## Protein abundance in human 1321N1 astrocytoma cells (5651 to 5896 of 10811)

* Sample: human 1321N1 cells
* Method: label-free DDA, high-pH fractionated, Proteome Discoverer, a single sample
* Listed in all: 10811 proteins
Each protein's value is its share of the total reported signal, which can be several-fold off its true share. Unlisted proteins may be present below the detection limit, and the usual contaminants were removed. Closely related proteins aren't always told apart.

RRAGA: 9.7 ppm; NEURL4: 9.7 ppm; TSC22D4: 9.7 ppm; C2orf69: 9.7 ppm; FGFRL1: 9.6 ppm; SELENOS: 9.6 ppm; RSBN1: 9.6 ppm; SNX18: 9.6 ppm; MRTFA: 9.6 ppm; TTC21B: 9.6 ppm; BRIP1: 9.6 ppm; ARPP19: 9.6 ppm; ZNF507: 9.6 ppm; MTMR9: 9.6 ppm; AGO3: 9.6 ppm; EI24: 9.6 ppm; PRKAR2B: 9.6 ppm; NRP1: 9.6 ppm; KCNMA1: 9.6 ppm; FOXO3: 9.6 ppm; FERRY3: 9.6 ppm; UBOX5: 9.6 ppm.
CLK1: 9.6 ppm; RIOX1: 9.6 ppm; BMAL1: 9.6 ppm; CLK2: 9.5 ppm; SCAPER: 9.5 ppm; PRMT9: 9.5 ppm; ATG12: 9.5 ppm; NTHL1: 9.5 ppm; TTC7B: 9.5 ppm; MTAP: 9.5 ppm; ZNF263: 9.5 ppm; MAP4K3: 9.5 ppm; GPRC5A: 9.5 ppm; CINP: 9.5 ppm; RAD54L: 9.5 ppm; NDUFS4: 9.5 ppm; HAUS8: 9.5 ppm; SGPP1: 9.5 ppm; FCHSD2: 9.5 ppm; INO80B: 9.5 ppm; TLK2: 9.5 ppm; GTSF1: 9.5 ppm.
ETV3: 9.4 ppm; ZNF185: 9.4 ppm; NDUFA6: 9.4 ppm; LRCH1: 9.4 ppm; NUDT8: 9.4 ppm; CENPN: 9.4 ppm; EXTL2: 9.4 ppm; F2R: 9.4 ppm; EPB41L5: 9.4 ppm; MIER1: 9.4 ppm; MOCS2: 9.4 ppm; PIP4K2B: 9.4 ppm; PAAT: 9.4 ppm; MAOA: 9.4 ppm; BCKDHB: 9.4 ppm; TRIM38: 9.4 ppm; ATPAF1: 9.4 ppm; GALNT10: 9.3 ppm; RABAC1: 9.3 ppm; VMA22: 9.3 ppm; TEAD1: 9.3 ppm; L1CAM: 9.3 ppm.
POC5: 9.3 ppm; MAPK8: 9.3 ppm; GRAMD1A: 9.3 ppm; GALNT16: 9.3 ppm; UBE2B: 9.3 ppm; MOB3A: 9.3 ppm; SORBS2: 9.3 ppm; CWF19L2: 9.3 ppm; MOSPD2: 9.3 ppm; CUTC: 9.3 ppm; C1GALT1: 9.3 ppm; ZNF576: 9.2 ppm; KCTD15: 9.2 ppm; ZNHIT1: 9.2 ppm; IKBKE: 9.2 ppm; LIPA: 9.2 ppm; PMS2: 9.2 ppm; ZKSCAN8: 9.2 ppm; SLC6A8: 9.2 ppm; TMEM65: 9.2 ppm; FAM83H: 9.2 ppm; METTL2B: 9.2 ppm.
ALG1: 9.2 ppm; MCRS1: 9.2 ppm; GMFG: 9.2 ppm; EPDR1: 9.2 ppm; SPRY2: 9.2 ppm; WDR91: 9.2 ppm; QPCTL: 9.1 ppm; COL4A2: 9.1 ppm; MOCOS: 9.1 ppm; MCAM: 9.1 ppm; ZNF385A: 9.1 ppm; PSMD5: 9.1 ppm; FANCG: 9.1 ppm; CBLB: 9.1 ppm; COMMD1: 9.1 ppm; PNKD: 9.1 ppm; SLX4: 9.1 ppm; DPP8: 9.1 ppm; A1CF: 9.1 ppm; ZNF280C: 9.1 ppm; ZC3HAV1L: 9.1 ppm; DPH1: 9.1 ppm.
ZNRF2: 9.1 ppm; CHST3: 9.1 ppm; ZMAT2: 9.1 ppm; CYB5R4: 9.1 ppm; DNAJA4: 9.1 ppm; MTF2: 9.1 ppm; ANK1: 9.1 ppm; RBMS1: 9.1 ppm; ATF6: 9 ppm; ILRUN: 9 ppm; RHBDF2: 9 ppm; KCTD21: 9 ppm; TRMT11: 9 ppm; RAPGEF2: 9 ppm; TWSG1: 9 ppm; USP38: 9 ppm; STBD1: 9 ppm; BPGM: 9 ppm; ZFAND2B: 9 ppm; METTL26: 9 ppm; TRIM36: 9 ppm; ERBB3: 9 ppm.
BST2: 9 ppm; ACD: 9 ppm; COL18A1: 9 ppm; DNPH1: 8.9 ppm; NFASC: 8.9 ppm; HDAC6: 8.9 ppm; PEX3: 8.9 ppm; PTPN6: 8.9 ppm; NGRN: 8.9 ppm; FKBP7: 8.9 ppm; LRATD2: 8.9 ppm; RBIS: 8.9 ppm; SH2D5: 8.9 ppm; STAP2: 8.8 ppm; CENPO: 8.8 ppm; SNX10: 8.8 ppm; DERPC: 8.8 ppm; MED30: 8.8 ppm; MCL1: 8.8 ppm; MAPKAP1: 8.8 ppm; SLC33A1: 8.8 ppm; ARRB1: 8.8 ppm.
GPX2: 8.8 ppm; MLANA: 8.8 ppm; RPL36AL: 8.8 ppm; TMEM9: 8.8 ppm; FAM107B: 8.7 ppm; GSE1: 8.7 ppm; MRPL10: 8.7 ppm; ZYG11A: 8.7 ppm; TAPBP: 8.7 ppm; ASXL2: 8.7 ppm; NEU1: 8.7 ppm; DENND4A: 8.7 ppm; GLYCTK: 8.7 ppm; DNAJC16: 8.7 ppm; CEP152: 8.7 ppm; BICC1: 8.7 ppm; CDK11B: 8.7 ppm; AP1G2: 8.7 ppm; NME4: 8.7 ppm; RFWD3: 8.7 ppm; ALKBH8: 8.6 ppm; CTDSP1: 8.6 ppm.
NID1: 8.6 ppm; TAB2: 8.6 ppm; IFT22: 8.6 ppm; DEPDC1: 8.6 ppm; SPRYD4: 8.6 ppm; NFAT5: 8.6 ppm; ATF7: 8.6 ppm; SPINDOC: 8.6 ppm; EMC9: 8.6 ppm; SLC25A51: 8.6 ppm; FCSK: 8.6 ppm; UBE2J1: 8.6 ppm; ABHD5: 8.6 ppm; RLIM: 8.6 ppm; LYSMD2: 8.6 ppm; EFHD1: 8.6 ppm; PUS3: 8.6 ppm; TMED8: 8.6 ppm; TOMM7: 8.6 ppm; MAPKAPK5: 8.6 ppm; POP4: 8.6 ppm; WEE1: 8.5 ppm.
C14orf119: 8.5 ppm; NDUFS6: 8.5 ppm; PLEKHA1: 8.5 ppm; LIMK1: 8.5 ppm; LPCAT2: 8.5 ppm; MRS2: 8.5 ppm; WASF1: 8.5 ppm; ANKRD11: 8.5 ppm; CTIF: 8.5 ppm; DPCD: 8.5 ppm; CEP20: 8.5 ppm; PFKFB2: 8.5 ppm; STX16: 8.5 ppm; PUS10: 8.5 ppm; MAML1: 8.5 ppm; ETS1: 8.5 ppm; GMNN: 8.5 ppm; AGPAT1: 8.5 ppm; TNK2: 8.4 ppm; DMRTA2: 8.4 ppm; REXO1: 8.4 ppm; BCL7C: 8.4 ppm.
ATP8B1: 8.4 ppm; RRAGC: 8.4 ppm; REL: 8.4 ppm; SETD9: 8.4 ppm; TAF1C: 8.4 ppm; CHML: 8.4 ppm; NCBP2AS2: 8.4 ppm; DMAC2L: 8.4 ppm; CDT1: 8.4 ppm; STX6: 8.4 ppm; ERRFI1: 8.4 ppm; PFKFB3: 8.4 ppm; BIRC5: 8.4 ppm; WDR24: 8.4 ppm; MYSM1: 8.4 ppm; PSMC3IP: 8.4 ppm; MRPL51: 8.4 ppm; DLG3: 8.4 ppm; DHX32: 8.4 ppm; PACS2: 8.3 ppm; NSMCE1: 8.3 ppm; NKIRAS1: 8.3 ppm.
FITM2: 8.3 ppm; SMAD3: 8.3 ppm; NAT14: 8.3 ppm; FAM171A1: 8.3 ppm.